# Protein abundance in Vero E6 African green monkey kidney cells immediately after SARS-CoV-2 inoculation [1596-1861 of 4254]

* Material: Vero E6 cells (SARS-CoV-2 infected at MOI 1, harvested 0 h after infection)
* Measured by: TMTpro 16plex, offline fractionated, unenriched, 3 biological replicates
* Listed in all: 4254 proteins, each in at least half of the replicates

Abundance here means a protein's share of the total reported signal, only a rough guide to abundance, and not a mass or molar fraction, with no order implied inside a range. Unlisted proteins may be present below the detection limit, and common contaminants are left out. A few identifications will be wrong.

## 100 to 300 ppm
Symbol	Accession	Description
A0A0D9R4K6	A0A0D9R4K6	Signal recognition particle 14 kDa protein
A0A0D9R8P8	A0A0D9R8P8	SAP domain-containing protein
A0A0D9RGK7	A0A0D9RGK7	Profilin
A0A0D9RGT8	A0A0D9RGT8	Proline rich coiled-coil 2C
A0A0D9RIC6	A0A0D9RIC6	Acylphosphatase
A0A0D9RTZ4	A0A0D9RTZ4	GBD/FH3 domain-containing protein
A0A0D9RWY2	A0A0D9RWY2	MGS domain-containing protein
A0A0D9RZ64	A0A0D9RZ64	Doublecortin domain-containing protein
A0A0D9S1U7	A0A0D9S1U7	Peptidyl-prolyl cis-trans isomerase D
A0A0D9S7B7	A0A0D9S7B7	Periphilin-1 C-terminal domain-containing protein
A0A0D9S8E2	A0A0D9S8E2	Ribosome assembly factor mrt4
A0A0D9SAY1	A0A0D9SAY1	Mitochondrial ribosomal protein S36
A0A0D9SBD4	A0A0D9SBD4	D-dopachrome decarboxylase
ACBD6	A0A0D9RIZ2	Acyl-CoA binding domain containing 6
ACTN1	A0A0D9RKZ5	Actinin alpha 1
ACTR1B	A0A0D9RXH9	Actin related protein 1B
ADD1	A0A0D9RTC7	Adducin 1
AGO2	A0A0D9RB41	Protein argonaute-2
AGPS	A0A0D9RPD5	Alkylglycerone-phosphate synthase
AIMP2	A0A0D9RYS4	Aminoacyl tRNA synthetase complex interacting multifunctional protein 2
AKR7L	A0A0D9S8E1	Aldo-keto reductase family 7 like (gene/pseudogene)
ANKRD40	A0A0D9QZK6	Ankyrin repeat domain 40
ANKZF1	A0A0D9R736	Ankyrin repeat and zinc finger peptidyl tRNA hydrolase 1
AP2B1	A0A0D9R1R5	AP complex subunit beta
APOE	A0A0D9S1R0	Apolipoprotein E
APRT	A0A0D9S2Q6	Adenine phosphoribosyltransferase
ARFGAP3	A0A0D9R008	ADP ribosylation factor GTPase activating protein 3
ARMT1	A0A0D9RP43	Acidic residue methyltransferase 1
ASRGL1	A0A0D9R2I6	Asparaginase and isoaspartyl peptidase 1
ATG3	A0A0D9R2U1	Autophagy-related protein 3
ATG5	A0A0D9RQI0	Autophagy protein 5
ATP5F1E	A0A0D9RSU6	ATP synthase F1 subunit epsilon
ATRX	A0A0D9REH9	ATRX chromatin remodeler
B3GAT3	A0A0D9R2S2	Galactosylgalactosylxylosylprotein 3-beta-glucuronosyltransferase
BRI3BP	A0A0D9S5C6	BRI3 binding protein
BUD23	A0A0D9S007	BUD23 rRNA methyltransferase and ribosome maturation factor
C11orf54	A0A0D9S182	Chromosome 11 open reading frame 54
C19orf53	A0A0D9R296	Chromosome 19 open reading frame 53
CAPN1	A0A0D9R5U5	Calpain 1
CAPNS1	A0A0D9QW63	Calpain small subunit 1
CBX3	A0A0D9RNX8	Chromobox 3
CCDC137	A0A0D9S4K1	Coiled-coil domain containing 137
CCDC22	A0A0D9RK94	Coiled-coil domain containing 22
CCDC58	A0A0D9R4W2	Coiled-coil domain containing 58
CDC23	A0A0D9RL88	Cell division cycle 23
CDC42EP3	A0A0D9SDM6	CDC42 effector protein 3
CDCA3	A0A0D9RCX3	Cell division cycle associated 3
CDK13	A0A0D9RRT2	Cyclin dependent kinase 13
CDK9	A0A0D9RMW9	Cyclin dependent kinase 9
CEP85	A0A0D9S851	Centrosomal protein 85
CFAP97	A0A0D9S2H1	Cilia and flagella associated protein 97
CHD8	A0A0D9RVB3	Chromodomain-helicase-DNA-binding protein 8
CHMP4B	A0A0D9RIG4	Charged multivesicular body protein 4B
CISD2	A0A0D9QVL4	CDGSH iron sulfur domain 2
CLMN	A0A0D9RE49	Calmin
CLUH	A0A0D9RMR8	Clustered mitochondria protein homolog
COPS7A	A0A0D9RD91	COP9 signalosome subunit 7A
CPSF1	A0A0D9R822	Cleavage and polyadenylation specific factor 1
CPSF3	A0A0D9R461	Cleavage and polyadenylation specific factor 3
CSNK1A1	A0A0D9RHB9	Casein kinase 1 alpha 1
CSRP1	A0A0D9RNF7	Cysteine and glycine rich protein 1
CTPS2	A0A0D9RQP6	CTP synthase
CWC25	A0A0D9S3F2	CWC25 spliceosome associated protein homolog
DCPS	A0A0D9S4J3	Decapping enzyme, scavenger
DDB2	A0A0D9R065	Damage specific DNA binding protein 2
DDX20	A0A0D9S6F5	DEAD-box helicase 20
DDX24	A0A0D9RF09	DEAD-box helicase 24
DDX39B	A0A0D9R829	DExD-box helicase 39B
DDX47	A0A0D9R892	DEAD-box helicase 47
DDX55	A0A0D9S537	RNA helicase
DENND4C	A0A0D9RAJ9	DENN domain containing 4C
DLGAP4	A0A0D9RCB3	DLG associated protein 4
DNM1L	A0A0D9R4X2	Dynamin 1 like
DNTTIP1	A0A0D9RPT1	Deoxynucleotidyltransferase terminal interacting protein 1
DOCK10	A0A0D9R5R6	Dedicator of cytokinesis 10
DPP3	A0A0D9R795	Dipeptidyl peptidase 3
DUS3L	A0A0D9RBU7	tRNA-dihydrouridine(47) synthase
DYNC1LI2	A0A0D9QX75	Dynein light intermediate chain
ECH1	A0A0D9QVD0	Enoyl-CoA hydratase 1
EDC4	A0A0D9QVD3	Enhancer of mRNA decapping 4
EEA1	A0A0D9QUQ1	Early endosome antigen 1
EIF2B3	A0A0D9S7G7	Eukaryotic translation initiation factor 2B subunit gamma
EIF2D	A0A0D9RR06	Eukaryotic translation initiation factor 2D
EIF3E	A0A0D9RH15	Eukaryotic translation initiation factor 3 subunit E
EIF4G3	A0A0D9S8B7	Eukaryotic translation initiation factor 4 gamma 3
EIF5A	A0A0D9RHD1	eIF-5a domain-containing protein
ELAVL1	A0A0D9R723	ELAV-like protein
ENOPH1	A0A0D9QWQ9	Enolase-phosphatase E1
EPB41L2	A0A0D9RVP3	Erythrocyte membrane protein band 4.1 like 2
ERMP1	A0A0D9R974	Endoplasmic reticulum metallopeptidase 1
FOXK1	A0A0D9RYH5	Forkhead box K1
GATAD2A	A0A0D9QYH8	GATA-type domain-containing protein
GBF1	A0A0D9QZH2	Golgi brefeldin A resistant guanine nucleotide exchange factor 1
GFM1	A0A0D9RIA7	Elongation factor G, mitochondrial
GFM2	A0A0D9RSG1	Ribosome-releasing factor 2, mitochondrial
GGA1	A0A0D9R4S7	Golgi associated, gamma adaptin ear containing, ARF binding protein 1
GMPR2	A0A0D9RTU7	GMP reductase
GNA11	A0A0D9RFQ6	G protein subunit alpha 11
GOLGA4	A0A0D9RNW4	Golgin A4
GRPEL1	A0A0D9RU27	GrpE protein homolog
GTF2F2	A0A0D9RYV9	General transcription factor IIF subunit 2
GTF3C5	A0A0D9RR82	General transcription factor IIIC subunit 5
GTPBP10	A0A0D9RJ90	GTP binding protein 10
HADH	A0A0D9QVE6	Hydroxyacyl-CoA dehydrogenase
HDGFL2	A0A0D9RDS6	HDGF like 2
HEATR1	A0A0D9RBI9	HEAT repeat containing 1
HK1	A0A0D9R6D3	Hexokinase 1
HMGCL	A0A0D9S885	3-hydroxy-3-methylglutaryl-CoA lyase
HNF1B	A0A0D9R1D4	HNF1 homeobox B
HNRNPH3	A0A0D9R5E6	Heterogeneous nuclear ribonucleoprotein H3
HOOK3	A0A0D9RR18	Hook microtubule tethering protein 3
IDH1	A0A0D9RCE1	Isocitrate dehydrogenase
IKBIP	A0A0D9S0Y1	IKBKB interacting protein
INPP5F	A0A0D9QXG2	Inositol polyphosphate-5-phosphatase F
KIF21A	A0A0D9R4N9	Kinesin family member 21A
LANCL2	A0A0D9RU51	LanC like 2
LARP1B	A0A0D9S0U1	La ribonucleoprotein domain family member 1B
LARP4B	A0A0D9RNQ9	La ribonucleoprotein domain family member 4B
LIMD2	A0A0D9QV51	LIM domain containing 2
LMF2	A0A0D9QXS5	Lipase maturation factor
LPCAT1	A0A0D9RXQ8	Lysophosphatidylcholine acyltransferase 1
LRWD1	A0A0D9RZR6	Leucine rich repeats and WD repeat domain containing 1
LSM7	A0A0D9RGQ8	LSM7 homolog, U6 small nuclear RNA and mRNA degradation associated
LSS	A0A0D9R4D7	Terpene cyclase/mutase family member
LTV1	A0A0D9RWZ5	LTV1 ribosome biogenesis factor
MBD2	A0A0D9RZT4	Methyl-CpG binding domain protein 2
MDC1	A0A0D9R7E1	Mediator of DNA damage checkpoint 1
MGST1	A0A0D9R7G0	Microsomal glutathione S-transferase 1
MICALL1	A0A0D9R3J2	MICAL like 1
MICALL2	A0A0D9RY99	MICAL like 2
MINPP1	A0A0D9R3P3	Multiple inositol-polyphosphate phosphatase 1
MITF	A0A0D9RGQ2	Melanocyte inducing transcription factor
MRPL11	A0A0D9R790	Mitochondrial ribosomal protein L11
MRPL17	A0A0D9QWH0	Mitochondrial ribosomal protein L17
MRPL27	A0A0D9QZB7	Mitochondrial ribosomal protein L27
MRPL48	A0A0D9QVM9	Mitochondrial ribosomal protein L48
MRPL58	A0A0D9QX98	Mitochondrial ribosomal protein L58
MRPS7	A0A0D9QXG7	Mitochondrial ribosomal protein S7
MTA1	A0A0D9RAK0	Metastasis associated 1
MTHFS	A0A0D9RRA7	5-formyltetrahydrofolate cyclo-ligase
MTM1	A0A0D9R468	Myotubularin 1
MTMR9	A0A0D9RWG6	Myotubularin related protein 9
MTPN	A0A0D9R975	Myotrophin
MYCBP2	A0A0D9RYC0	MYC binding protein 2
MYD88	A0A0D9RPI6	Myeloid differentiation primary response protein MyD88
NAA50	A0A0D9R388	N(alpha)-acetyltransferase 50, NatE catalytic subunit
NAGK	A0A0D9RRU2	N-acetylglucosamine kinase
NAPA	A0A0D9S2L0	NSF attachment protein alpha
NCAPD3	A0A0D9S4X0	Condensin-2 complex subunit D3
NDUFS1	A0A0D9RCY6	NADH:ubiquinone oxidoreductase core subunit S1
NFIC	A0A0D9RFL1	Nuclear factor 1
NIPSNAP2	A0A0D9RUA8	Nipsnap homolog 2
NOL10	A0A0D9R4F7	Nucleolar protein 10
NOP53	A0A0D9S2L9	Ribosome biogenesis protein NOP53
NOP58	A0A0D9RDN2	NOP58 ribonucleoprotein
OARD1	A0A0D9RFK9	O-acyl-ADP-ribose deacylase 1
OS9	A0A0D9QXA8	OS9 endoplasmic reticulum lectin
OSBPL11	A0A0D9R6M0	Oxysterol-binding protein
OSBPL1A	A0A0D9RYX1	Oxysterol-binding protein
PAFAH1B1	A0A0D9RMS2	Platelet activating factor acetylhydrolase 1b regulatory subunit 1
PAIP2	A0A0D9RKV8	Poly(A) binding protein interacting protein 2
PAK2	A0A0D9R8H5	Non-specific serine/threonine protein kinase
PAPSS2	A0A0D9R3N3	3-phosphoadenosine 5-phosphosulfate synthase 2
PARK7	A0A0D9S8R1	Parkinsonism associated deglycase
PARP3	A0A0D9RN83	Poly [ADP-ribose] polymerase
PCMT1	A0A0D9RXE2	Protein-L-isoaspartate O-methyltransferase
PDPK1	A0A0D9S0A5	3-phosphoinositide dependent protein kinase 1
PEA15	A0A0D9S3Q3	Proliferation and apoptosis adaptor protein 15
PELP1	A0A0D9RKY8	Proline, glutamate and leucine rich protein 1
PFDN2	A0A0D9S3H2	Prefoldin subunit 2
PGLS	A0A0D9QZT5	6-phosphogluconolactonase
POLE3	A0A0D9RJ77	DNA polymerase epsilon 3, accessory subunit
POLR3C	A0A0D9S5Y0	RNA polymerase III subunit C3
POLRMT	A0A0D9RKA0	DNA-directed RNA polymerase
PPIP5K2	A0A0D9RRK8	Inositol hexakisphosphate and diphosphoinositol-pentakisphosphate kinase
PPP1CB	A0A0D9RE27	Serine/threonine-protein phosphatase
PPP1R10	A0A0D9R799	Protein phosphatase 1 regulatory subunit 10
PPP1R18	A0A0D9R7D2	Protein phosphatase 1 regulatory subunit 18
PPP2R2A	A0A0D9RU47	Serine/threonine-protein phosphatase 2A 55 kDa regulatory subunit B
PPP2R5E	A0A0D9RN77	Serine/threonine-protein phosphatase 2A 56 kDa regulatory subunit
PRDX2	A0A0D9R2M0	Peroxiredoxin 2
PRKD2	A0A0D9S2C2	Serine/threonine-protein kinase
PSMA5	A0A0D9S6J3	Proteasome subunit alpha type
PSMC3	A0A0D9R0F0	Proteasome 26S subunit, ATPase 3
PSMD12	A0A0D9QVY1	Proteasome 26S subunit, non-ATPase 12
PSMD2	A0A0D9RML4	26S proteasome non-ATPase regulatory subunit 2
PSMD8	A0A0D9QVP1	Proteasome 26S subunit, non-ATPase 8
PTEN	A0A0D9R3M9	Phosphatidylinositol 3,4,5-trisphosphate 3-phosphatase and dual-specificity protein phosphatase PTEN
PTK2	A0A0D9RB32	Protein tyrosine kinase 2
PTPN23	A0A0D9RU14	Protein tyrosine phosphatase non-receptor type 23
PUM1	A0A0D9S7Z5	Pumilio RNA binding family member 1
RAB10	A0A0D9R8L7	RAB10, member RAS oncogene family
RAB11FIP5	A0A0D9RS61	RAB11 family interacting protein 5
RAB13	A0A0D9S5J3	Ras-related protein Rab-13
RAB3GAP2	A0A0D9RTI8	RAB3 GTPase activating non-catalytic protein subunit 2
RAF1	A0A0D9RB89	Raf-1 proto-oncogene, serine/threonine kinase
RALY	A0A0D9RI90	RALY heterogeneous nuclear ribonucleoprotein
RASA1	A0A0D9RQM0	RAS p21 protein activator 1
RAVER1	A0A0D9R4P5	Ribonucleoprotein, PTB binding 1
RBFOX1	A0A0D9R8Q5	RNA binding protein fox-1 homolog 1
RBM39	A0A0D9RCW8	RNA binding motif protein 39
RBPMS	A0A0D9RTH8	RNA binding protein, mRNA processing factor
RCN2	A0A0D9RQD5	Reticulocalbin 2
RDH11	A0A0D9RLD9	NADP-retinol dehydrogenase
RFC2	A0A0D9S024	Replication factor C subunit 2
RFC3	A0A0D9RZ78	Replication factor C subunit 3
RIOK1	A0A0D9R4X4	Serine/threonine-protein kinase RIO1
RMDN3	A0A0D9R5D1	Regulator of microtubule dynamics 3
RNF123	A0A0D9RQ40	Ring finger protein 123
RPA1	A0A0D9RMZ0	Replication protein A subunit
RPL22L1	A0A0D9RJV6	Ribosomal protein L22 like 1
RRP36	A0A0D9RGL5	Ribosomal RNA processing 36
RSL24D1	A0A0D9RGQ4	Ribosomal L24 domain containing 1
SAMM50	A0A0D9QZM1	SAMM50 sorting and assembly machinery component
SDHB	A0A0D9S8F8	Succinate dehydrogenase [ubiquinone] iron-sulfur subunit, mitochondrial
SEC61A1	A0A0D9R899	SEC61 translocon alpha 1 subunit
SHOC2	A0A0D9QYN1	SHOC2 leucine rich repeat scaffold protein
SIN3B	A0A0D9R059	SIN3 transcription regulator family member B
SLC12A4	A0A0D9QVI7	Solute carrier family 12 member 4
SLC30A1	A0A0D9RS64	Solute carrier family 30 member 1
SLC44A1	A0A0D9RFY3	Solute carrier family 44 member 1
SMARCC1	A0A0D9RTW5	SWI/SNF related, matrix associated, actin dependent regulator of chromatin subfamily c member 1
SMS	A0A0D9RPM4	Spermine synthase
SMYD5	A0A0D9RS73	SMYD family member 5
SNAPIN	A0A0D9S5M8	SNARE-associated protein Snapin
SOAT1	A0A0D9RI50	O-acyltransferase
SP100	A0A0D9R3E2	SP100 nuclear antigen
SPR	A0A0D9RS19	Sepiapterin reductase
SSU72	A0A0D9S8X3	SSU72 homolog, RNA polymerase II CTD phosphatase
STAT3	A0A0D9S1T9	Signal transducer and activator of transcription
STK39	A0A0D9RS41	Serine/threonine kinase 39
STT3A	A0A0D9S4F1	STT3 oligosaccharyltransferase complex catalytic subunit A
TACC3	A0A0D9RSY7	Transforming acidic coiled-coil containing protein 3
TADA3	A0A0D9RDW3	Transcriptional adaptor 3
TANC2	A0A0D9QV32	Tetratricopeptide repeat, ankyrin repeat and coiled-coil containing 2
TASOR	A0A0D9RK65	Transcription activation suppressor
TBC1D15	A0A0D9QVP6	TBC1 domain family member 15
TBC1D5	A0A0D9RC35	TBC1 domain family member 5
TFG	A0A0D9R1A3	Trafficking from ER to golgi regulator
THOC7	A0A0D9RHT3	THO complex 7
TIMMDC1	A0A0D9R3X7	Translocase of inner mitochondrial membrane domain containing 1
TMEM68	A0A0D9RQ53	Transmembrane protein 68
TMOD3	A0A0D9RG02	Tropomodulin 3
TP53RK	A0A0D9RQT4	TP53 regulating kinase
TRA2A	A0A0D9RNK1	Transformer 2 alpha homolog
TRA2B	A0A0D9RNI1	Transformer 2 beta homolog
TRIR	A0A0D9R2N9	Telomerase RNA component interacting RNase
TST	A0A0D9R5J9	Sulfurtransferase
TWF1	A0A0D9R381	Twinfilin actin binding protein 1
UBE2H	A0A0D9RBZ2	Ubiquitin conjugating enzyme E2 H
UBL4A	A0A0D9R340	Ubiquitin like 4A
UBR2	A0A0D9RGA4	E3 ubiquitin-protein ligase
UCKL1	A0A0D9RVT0	Uridine-cytidine kinase
UFD1	A0A0D9RGZ9	Ubiquitin recognition factor in ER associated degradation 1
UNC13B	A0A0D9RD70	Unc-13 homolog B
URB1	A0A0D9RAS8	URB1 ribosome biogenesis homolog
USP6NL	A0A0D9RLR4	USP6 N-terminal like
USP7	A0A0D9R8K0	Ubiquitin specific peptidase 7
WDR33	A0A0D9RWC0	WD repeat domain 33
WDR46	A0A0D9RB22	WD repeat domain 46
WFS1	A0A0D9RUA7	Wolframin ER transmembrane glycoprotein
YBX3	A0A0D9R8L5	Y-box binding protein 3
YKT6	A0A0D9RSU0	YKT6 v-SNARE homolog
YTHDC1	A0A0D9QYX5	YTH domain containing 1
ZC3H18	A0A0D9S286	Zinc finger CCCH-type containing 18
ZC3HAV1L	A0A0D9R8G3	Zinc finger CCCH-type containing, antiviral 1 like